== Phosphatidylcholine and phosphatidylethanolamine species in the embryonic day 12.5 mouse cortex (Mboat7 heterozygous) ==

Cerebral cortices were dissected from Mboat7 heterozygous mouse embryos at embryonic day 12.5, when neurogenesis is beginning, and their lipids were extracted. MBOAT7, also called LPLAT11, is an acyltransferase that puts arachidonic acid into phosphatidylinositol; losing both copies causes microcephaly, and heterozygotes serve as littermate controls. Individual PC and PE molecular species were measured by targeted LC-MS/MS against internal standards.

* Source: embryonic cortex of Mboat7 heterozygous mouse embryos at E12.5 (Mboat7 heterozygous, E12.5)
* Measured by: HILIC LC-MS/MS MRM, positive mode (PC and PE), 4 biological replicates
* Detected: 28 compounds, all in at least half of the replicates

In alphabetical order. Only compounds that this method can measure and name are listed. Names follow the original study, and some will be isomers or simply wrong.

PC 30:0; PC 32:0; PC 32:1; PC 34:0; PC 34:1; PC 34:2; PC 36:1; PC 36:2; PC 36:3; PC 36:4; PC 38:4; PC 38:5; PC 38:6; PE 34:0; PE 34:1; PE 34:2; PE 36:1; PE 36:2; PE 36:3; PE 36:4; PE 38:3; PE 38:4; PE 38:5; PE 38:6; PE 40:4; PE 40:5; PE 40:6.
PE 40:7.

The panel is a preselected set of PC and PE species, not an untargeted survey of the cortical lipidome, so species outside it were not measured.